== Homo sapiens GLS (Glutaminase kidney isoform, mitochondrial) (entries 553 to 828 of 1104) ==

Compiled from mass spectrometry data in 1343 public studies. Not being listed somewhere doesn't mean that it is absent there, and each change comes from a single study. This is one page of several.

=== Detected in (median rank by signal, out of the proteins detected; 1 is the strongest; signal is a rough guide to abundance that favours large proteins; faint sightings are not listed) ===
* UM-UC-3 cells [no. 1300 of 4100 (2 studies, 790 to 1700)]
* KMS-34 cells [no. 1300 of 4700 (1 study)]
* skin organoid epidermis [no. 1600 of 7100 (1 study)]
* HEK293A cells [no. 1300 of 4400 (1 study)]
* adrenal medulla [no. 970 of 2400 (1 study)]
* neural progenitor cells [no. 1700 of 7500 (2 studies, 1500 to 1900)]
* SeAx cells [no. 1200 of 3500 (1 study)]
* cultured adipocytes [no. 1500 of 6000 (1 study)]
* HCC1937 cells [no. 1300 of 4100 (1 study)]
* high-grade glioma [no. 1300 of 4600 (1 study)]
* induced pluripotent stem cells [no. 1700 of 7300 (17 studies, middle half 1100 to 2000)]
* SK-HEP-1 cells [no. 1200 of 3600 (1 study)]
* interventricular septum [no. 1500 of 5400 (1 study)]
* K562 cells [no. 1600 of 6100 (21 studies, middle half 1200 to 2000)]
* medulla oblongata [no. 1100 of 2900 (1 study)]
* LUHMES cells [no. 1400 of 4700 (2 studies, 990 to 1800)]
* hepatic progenitor cells [no. 1200 of 3400 (1 study)]
* triple-negative breast cancer cells [no. 970 of 2300 (1 study)]
* transplanted colon organoids [no. 1400 of 4700 (1 study)]
* TEX cells [no. 1700 of 6800 (1 study)]
* MKN cells [no. 970 of 2200 (1 study)]
* Capan-2 cells [no. 1000 of 2400 (3 studies, 820 to 1800)]
* BxPC-3 cells [no. 1000 of 2400 (1 study)]
* KARPAS-45 cells [no. 1200 of 3400 (1 study)]
* thyroid [no. 940 of 2100 (2 studies, 930 to 950)]
* HMy2.C1R cells [no. 1800 of 7700 (1 study)]
* HT-29 cells [no. 1800 of 7500 (5 studies, 820 to 2200)]
* esophagus [no. 1300 of 3800 (2 studies, 870 to 1700)]
* Huh-7 Lunet cells [no. 1100 of 2700 (1 study)]
* colon cancer cells [no. 1600 of 6100 (1 study)]
* SW48 cells [no. 1200 of 3400 (1 study)]
* pheochromocytoma cells [no. 1300 of 3600 (1 study)]
* tonsil [no. 1500 of 5000 (1 study)]
* cancer cell lines [no. 1800 of 6900 (2 studies, 540 to 3000)]
* circulating osteoprogenitor cells [no. 1100 of 2900 (1 study)]
* carotid artery [no. 980 of 2200 (1 study)]
* A431/CCKBR cells [no. 1300 of 3500 (1 study)]
* Huh7 xenograft tumor (Homo sapiens with Mus musculus) [no. 1400 of 4400 (1 study)]
* diffuse intrinsic pontine glioma cells [no. 1300 of 3800 (1 study)]
* MV4-11 cells [no. 1800 of 6700 (5 studies, 1400 to 2300)]
* iPSC-derived neural cells [no. 1900 of 8300 (1 study)]
* ML-2 cells [no. 1600 of 5800 (1 study)]
* leukemic stem/progenitor cells [no. 1900 of 7800 (1 study)]
* QBI-293 cells [no. 1800 of 7000 (1 study)]
* MCF7 and T47D cells [no. 1900 of 7400 (1 study)]
* cerebral organoids [no. 1700 of 6100 (7 studies, 1100 to 4300)]
* skeletal muscle [no. 1400 of 4100 (2 studies, 940 to 1800)]
* terminal ileum [no. 840 of 1500 (1 study)]
* BT12 cells [no. 1100 of 2400 (1 study)]
* liver spheroids [no. 1700 of 5900 (1 study)]
* epithelium overlying fibroblastic foci [no. 1100 of 2500 (1 study)]
* pancreatic tumor [no. 1600 of 5100 (4 studies, 1500 to 1700)]
* 3D bone model [no. 1300 of 3300 (1 study)]
* A2780 cells [no. 1900 of 7300 (3 studies, 1600 to 2400)]
* aortic valve [no. 1400 of 3800 (1 study)]
* MDA-MB-436 cells [no. 900 of 1600 (1 study)]
* left ventricle [no. 1600 of 5000 (5 studies, 1100 to 1900)]
* OV81.2 cells [no. 1900 of 7200 (1 study)]
* right atrial appendage [no. 1400 of 3900 (1 study)]
* PNT1A cells [no. 1600 of 5300 (1 study)]
* carotid atherosclerotic plaque [no. 1200 of 3000 (2 studies, 880 to 1600)]
* colon submucosa/wall [no. 1200 of 3000 (1 study)]
* femoral artery [no. 1400 of 3600 (1 study)]
* ileal surface epithelium [no. 740 of 1100 (1 study)]
* H1944 cells [no. 1200 of 2700 (1 study)]
* lung [no. 1400 of 4000 (8 studies, middle half 1000 to 1900)]
* pluripotent stem cells [no. 1700 of 5600 (1 study)]
* iPSC-derived midbrain dopaminergic neurons [no. 1900 of 6800 (2 studies, 840 to 3000)]
* mitral valve [no. 1300 of 3000 (1 study)]
* intestinal organoid monolayers (Homo sapiens with microbial community) [no. 1800 of 6300 (1 study)]
* thyroid gland [no. 1500 of 4100 (2 studies, 1100 to 1800)]
* CD8+ T cell clones [no. 1200 of 2800 (1 study)]
* iPSC-derived cardioids [no. 1600 of 4600 (1 study)]
* COR-L24 cells [no. 2200 of 8500 (1 study)]
* HGEK-16 gingival keratinocytes (Homo sapiens with Aggregatibacter aphrophilus with Aggregatibacter actinomycetemcomitans) [no. 1400 of 3300 (1 study)]
* HEK293 Flp-In cells [no. 2200 of 8400 (1 study)]
* KM12 cells [no. 1700 of 5500 (2 studies, 1500 to 2000)]
* iPSC-derived astrocytes (Homo sapiens with JC polyomavirus) [no. 2100 of 7600 (1 study)]
* heart left ventricle [no. 2000 of 6800 (2 studies, 1700 to 2200)]
* HGEK-16 gingival keratinocytes [no. 1300 of 3100 (1 study)]
* urothelial cells [no. 2100 of 7500 (1 study)]
* endometrial stromal cells [no. 850 of 1300 (1 study)]
* stem cell-derived cerebral organoids [no. 1800 of 5600 (1 study)]
* intrahepatic cholangiocarcinoma cell lines [no. 1200 of 2700 (1 study)]
* colon mucosa [no. 1500 of 3700 (4 studies, 1300 to 1700)]
* SEM cells [no. 2200 of 8100 (1 study)]
* pancreatic ductal adenocarcinoma cells [no. 910 of 1400 (1 study)]
* colorectal tumor [no. 1500 of 4000 (5 studies, 990 to 1900)]
* patient-derived glioblastoma cells [no. 1500 of 4100 (1 study)]
* colon [no. 1600 of 4400 (6 studies, 500 to 2400)]
* stem cell-derived islets [no. 1700 of 4700 (1 study)]
* cortical organoids [no. 1700 of 4900 (3 studies, 990 to 2300)]
* pancreatic stroma [no. 1800 of 5300 (1 study)]
* B cells [no. 1600 of 4400 (2 studies, 740 to 2500)]
* urothelial cells (Homo sapiens with BK polyomavirus) [no. 2100 of 7500 (1 study)]
* MKN45 cells [no. 1200 of 2400 (1 study)]
* stem cell-derived cardiomyocyte aggregates [no. 1500 of 4000 (1 study)]
* bronchoalveolar lavage fluid [no. 1700 of 4600 (1 study)]
* MCF-7 cells [no. 1800 of 5600 (24 studies, middle half 1500 to 2400)]
* THP-1 cells (Homo sapiens with Semliki Forest virus) [no. 1700 of 4900 (1 study)]
* HGEK-16 gingival keratinocytes (Homo sapiens with Aggregatibacter aphrophilus) [no. 1400 of 3300 (1 study)]
* skull [no. 1600 of 4200 (2 studies, 1500 to 1700)]
* pelvis [no. 1800 of 5400 (1 study)]
* HAP1 cells [no. 2100 of 7100 (11 studies, middle half 1700 to 2800)]
* brown adipocytes [no. 1400 of 3100 (1 study)]
* iris [no. 1300 of 2800 (1 study)]
* platelets [no. 1500 of 3500 (5 studies, 1000 to 2300)]
* myocardium [no. 1300 of 2800 (1 study)]
* embryoid bodies [no. 2100 of 7200 (1 study)]
* cortical neurons [no. 1200 of 2200 (1 study)]
* WaGa cells (Homo sapiens with Merkel cell polyomavirus) [no. 1600 of 4200 (1 study)]
* C1R cells [no. 1200 of 2200 (1 study)]
* H292 cells [no. 1000 of 1700 (1 study)]
* Expi293F cells [no. 1500 of 3400 (1 study)]
* HPDE cells [no. 1300 of 2500 (1 study)]
* jejunal enteroids [no. 2100 of 6700 (1 study)]
* H460 cells [no. 1800 of 4800 (2 studies, 850 to 2700)]
* hCMEC/D3 cells [no. 1900 of 5500 (2 studies, 1600 to 2200)]
* MOLT-4 cells [no. 1900 of 5600 (2 studies, 1700 to 2200)]
* testis [no. 2000 of 5700 (1 study)]
* HGEK-16 gingival keratinocytes (Homo sapiens with Aggregatibacter actinomycetemcomitans) [no. 1500 of 3300 (1 study)]
* umbilical cord blood [no. 1200 of 2200 (1 study)]
* pelvis bone marrow [no. 1900 of 5500 (1 study)]
* embryonic stem cells [no. 2200 of 7100 (6 studies, 1400 to 3700)]
* skin [no. 1900 of 5000 (4 studies, 1600 to 3000)]
* thymus [no. 1500 of 3100 (1 study)]
* iPSC-derived dopaminergic neurons [no. 2500 of 8800 (1 study)]
* skin tumor [no. 2100 of 6500 (1 study)]
* MUTZ-3 cells [no. 1700 of 4200 (1 study)]
* vertebra [no. 2000 of 5700 (1 study)]
* neural stem cells [no. 2400 of 8400 (2 studies, 1300 to 3500)]
* skin mast cells [no. 1400 of 2900 (1 study)]
* intracellular in epithelial cells (Pseudomonas aeruginosa with Homo sapiens) [no. 1800 of 4200 (1 study)]
* NCI-H292 cells [no. 1200 of 2000 (1 study)]
* SUIT-2.028 cells [no. 1100 of 1700 (1 study)]
* ovarian tumor [no. 2300 of 7300 (3 studies, 2000 to 2800)]
* 2-cell embryo [no. 2100 of 6100 (1 study)]
* adipose tissue mast cells [no. 1500 of 3000 (1 study)]
* rectal cancer [no. 1700 of 4000 (1 study)]
* OKF6/TERT1 cells [no. 1800 of 4100 (1 study)]
* amnion [no. 1300 of 2100 (1 study)]
* HepaRG cells [no. 1400 of 2400 (1 study)]
* CHME3 cells [no. 1700 of 3800 (1 study)]
* OVSAHO cells [no. 2000 of 5000 (1 study)]
* H1688 cells [no. 1300 of 2200 (1 study)]
* left ventricle myocardium [no. 1500 of 2700 (2 studies, 1400 to 1600)]
* metastatic pancreatic ductal adenocarcinoma tumor [no. 2400 of 7000 (1 study)]
* CFPAC-1 cells [no. 1300 of 2200 (2 studies, 1100 to 1600)]
* HFE145 cells [no. 1400 of 2400 (1 study)]
* NUGC-4 cells [no. 1400 of 2300 (1 study)]
* heart [no. 1700 of 3500 (2 studies, 1400 to 2000)]
* medulloblastoma [no. 2600 of 7700 (2 studies, 2300 to 2900)]
* pancreatic cancer cell lines [no. 1800 of 3500 (1 study)]
* breast [no. 2300 of 5900 (3 studies, 1100 to 3700)]
* trophectoderm-like cells [no. 2800 of 8600 (1 study)]
* T47D cells [no. 2100 of 4800 (7 studies, 1600 to 2900)]
* PeTa cells [no. 1800 of 3700 (1 study)]
* T-ALL cells [no. 2100 of 4800 (2 studies, 1200 to 3000)]
* lung adenocarcinoma cells [no. 2600 of 7100 (2 studies, 1300 to 3800)]
* breast tumor [no. 1800 of 3700 (4 studies, 1200 to 2600)]
* thrombus [no. 1500 of 2300 (1 study)]
* fibroblastic foci [no. 1600 of 2700 (1 study)]
* intestine [no. 1600 of 2600 (1 study)]
* paraganglioma [no. 1800 of 3500 (1 study)]
* adipocytes [no. 1900 of 3700 (2 studies, 950 to 2900)]
* iPSC-derived retinal pigment epithelium [no. 2700 of 7600 (1 study)]
* sonicate fluid [no. 1700 of 2700 (1 study)]
* hepatocytes [no. 2300 of 5100 (1 study)]
* medulloblastoma tumor [no. 2900 of 8300 (1 study)]
* bile duct [no. 2200 of 4600 (1 study)]
* germinal vesicle oocytes [no. 2500 of 6000 (1 study)]
* SK-BR-3 cells [no. 2100 of 4400 (2 studies, 2100 to 2200)]
* visceral adipose tissue [no. 1600 of 2500 (1 study)]
* HaCaT cells (Homo sapiens with Human alphaherpesvirus 1) [no. 2500 of 5800 (1 study)]
* colorectal adenoma [no. 2400 of 5200 (2 studies, 2000 to 2800)]
* pleura [no. 2500 of 5500 (1 study)]
* aortic smooth muscle cells [no. 2400 of 5300 (1 study)]
* right ventricle myocardium [no. 1700 of 2600 (1 study)]
* TIG-3 cells [no. 2700 of 6700 (1 study)]
* oral squamous cell carcinoma [no. 2300 of 4600 (1 study)]
* endometrium [no. 2100 of 4000 (1 study)]
* ovarian carcinoma [no. 2300 of 4400 (1 study)]
* SGBS preadipocytes [no. 1700 of 2600 (1 study)]
* neuroepithelial stem cells [no. 1900 of 3200 (1 study)]
* low-density neutrophils [no. 2000 of 3200 (1 study)]
* olfactory mucosa [no. 2000 of 3300 (1 study)]
* AML blasts [no. 2600 of 5800 (2 studies, 1100 to 4200)]
* MDA-MB-415 cells [no. 2200 of 4000 (1 study)]
* neurons [no. 2700 of 5800 (1 study)]
* macrophages [no. 2100 of 3600 (2 studies, 1900 to 2300)]
* iPSC-derived cardiomyocyte differentiation culture [no. 2300 of 4400 (1 study)]
* mammary xenograft tumor (Homo sapiens with Mus musculus) [no. 3200 of 8100 (1 study)]
* Flp-In 293 cells [no. 3100 of 7700 (1 study)]
* muscle-tendon tissue [no. 2000 of 3000 (1 study)]
* tumor [no. 2900 of 6200 (1 study)]
* iPSC-derived neuronal cells [no. 3200 of 7600 (1 study)]
* iPSC-derived podocytes [no. 2100 of 3400 (1 study)]
* pancreatic tumor epithelium [no. 2100 of 3200 (1 study)]
* LM2 cells [no. 3200 of 7400 (1 study)]
* prostate cancer organoids [no. 3200 of 7100 (1 study)]
* H9 embryonic stem cells [no. 2600 of 4600 (1 study)]
* anterior lens capsule [no. 2800 of 5500 (1 study)]
* liver [no. 2700 of 4800 (13 studies, middle half 1800 to 3100)]
* monocytes [no. 2500 of 3900 (1 study)]
* nasal mucosa [no. 2500 of 4000 (1 study)]
* subcutaneous adipose tissue [no. 2800 of 4800 (2 studies, 2600 to 3000)]
* NIH:OVCAR-3 cells [no. 3000 of 4900 (1 study)]
* gingival fibroblasts (Homo sapiens with Human alphaherpesvirus 1) [no. 3100 of 5200 (1 study)]
* skull bone marrow [no. 2900 of 4300 (1 study)]
* pluripotent stem cell-derived neurons [no. 2800 of 4100 (1 study)]
* double-positive cells [no. 3400 of 5800 (1 study)]
* differentiated neural progenitor cells [no. 3400 of 5900 (1 study)]
* telencephalic organoids [no. 3500 of 5900 (1 study)]
* blastocyst [no. 3500 of 5800 (1 study)]
* cervical squamous cell carcinoma cells [no. 3700 of 6300 (1 study)]
* brain organoids (Homo sapiens with Oropouche virus) [no. 3600 of 5200 (1 study)]

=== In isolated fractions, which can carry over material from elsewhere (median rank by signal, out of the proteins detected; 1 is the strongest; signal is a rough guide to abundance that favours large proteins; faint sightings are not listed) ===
* angular gyrus, sarkosyl-insoluble fraction [no. 41 of 7500 (1 study)]
* cerebral cortex, insoluble fraction [no. 19 of 1200 (1 study)]
* brain, sarkosyl-insoluble fraction [no. 54 of 2500 (1 study)]
* fibroblasts, mitochondria [no. 53 of 2300 (1 study)]
* PC-3 cells, membranes [no. 80 of 4600 (1 study)]
* angular gyrus, Sarkosyl-soluble fraction [no. 84 of 4000 (1 study)]
* U2OS cells, mitochondria [no. 61 of 2100 (1 study)]
* glioblastoma cells, mitochondria-associated membranes [no. 140 of 7500 (1 study)]
* U2OS cells, mitochondrial membranes [no. 100 of 3600 (1 study)]
* substantia nigra, synaptosomes [no. 57 of 1100 (1 study)]
* cerebral cortex, sarkosyl-insoluble fraction [no. 90 of 1800 (1 study)]
* SH-SY5Y cells, mitochondria [no. 130 of 3000 (1 study)]
* cerebral cortex, synaptoneurosomes [no. 180 of 5400 (1 study)]
* fibroblasts, mitochondria-enriched membranes [no. 140 of 3100 (1 study)]
* kidney tubulointerstitium, extracellular matrix-enriched fraction [no. 99 of 1500 (1 study)]
* U2OS cells, SDS-insoluble fraction [no. 81 of 1000 (1 study)]
* U2OS cells, mitochondria-enriched membranes [no. 170 of 3900 (1 study)]
* iPSC-derived cortical neurons, insoluble fraction [no. 190 of 3200 (1 study)]
* brain white matter, myelin [no. 230 of 4600 (1 study)]
* K562 cells, mitochondria [no. 210 of 3100 (1 study)]
* SHEP21N cells, membranes [no. 220 of 3200 (1 study)]
* fibroblasts, organelles [no. 320 of 6700 (1 study)]
* HEK293T cells, mitochondria [no. 220 of 2800 (3 studies, 200 to 360)]
* umbilical vein endothelial cells, mitochondria [no. 230 of 2900 (1 study)]
* HEK293 cells, exported nanoparticle-condensate complexes [no. 210 of 2500 (1 study)]
* AMO-1 cells, cell surface [no. 220 of 2600 (3 studies, 160 to 250)]
* umbilical vein endothelial cells, mitochondria (Homo sapiens with Acinetobacter baumannii) [no. 220 of 2600 (1 study)]
* fibroblasts, organelles (Homo sapiens with Murine respirovirus) [no. 360 of 6700 (1 study)]
* middle frontal gyrus, membranes [no. 180 of 1700 (1 study)]
* frontal cortex, sarkosyl-insoluble fraction [no. 220 of 2100 (1 study)]
* MM.1S cells, cell surface [no. 270 of 2900 (1 study)]
* fibroblasts, nucleus [no. 420 of 6600 (1 study)]
* frontal cortex, extracellular matrix [no. 170 of 900 (1 study)]
* HEK293 cells, mitochondria [no. 310 of 3100 (6 studies, 110 to 670)]
* glomerulus, extracellular matrix-enriched fraction [no. 180 of 1100 (1 study)]
* HCT116 cells, mitochondria [no. 180 of 1000 (1 study)]
* fibroblasts, nucleus (Homo sapiens with Murine respirovirus) [no. 460 of 6600 (1 study)]
* substantia nigra pars compacta, neuromelanin granules [no. 200 of 1200 (1 study)]
* K562 cells, mitochondria soluble fraction [no. 270 of 2200 (1 study)]
* HAP1 cells, mitochondria [no. 320 of 2700 (1 study)]
* L363 cells, cell surface [no. 340 of 3000 (1 study)]
* N/TERT keratinocytes, cell surface [no. 360 of 2800 (1 study)]
* spinal cord, insoluble fraction [no. 180 of 690 (1 study)]
* LNCaP cells, extracellular vesicles [no. 440 of 3800 (1 study)]
* IMR-90 cells, insoluble fraction [no. 610 of 7300 (1 study)]
* Caco-2 cells, membranes [no. 370 of 2600 (1 study)]
* spinal cord, synaptoneurosomes [no. 560 of 5500 (1 study)]
* PC-3 cells, extracellular vesicles [no. 450 of 3600 (1 study)]
* kidney tubulointerstitium, cellular fraction [no. 340 of 2000 (1 study)]
* glomerulus, cellular fraction [no. 380 of 2300 (1 study)]
* trophectoderm stem cells, nanovesicles [no. 400 of 2100 (1 study)]
* NCCIT cells, membranes [no. 510 of 3400 (1 study)]
* foreskin fibroblasts, cytoplasm [no. 690 of 5900 (1 study)]
* U2OS cells, nucleus [no. 520 of 3100 (1 study)]
* induced pluripotent stem cells, mitochondria-enriched membranes [no. 550 of 3300 (1 study)]
* SiHa cells, cytoplasm [no. 440 of 2200 (1 study)]
* Huh7 cells, cytoplasm [no. 740 of 5700 (1 study)]
* HD-MB03 cells, nucleus [no. 460 of 2200 (1 study)]
* hippocampus, RIPA buffer extract [no. 660 of 4200 (1 study)]
* SH-SY5Y cells, cell surface [no. 500 of 2300 (1 study)]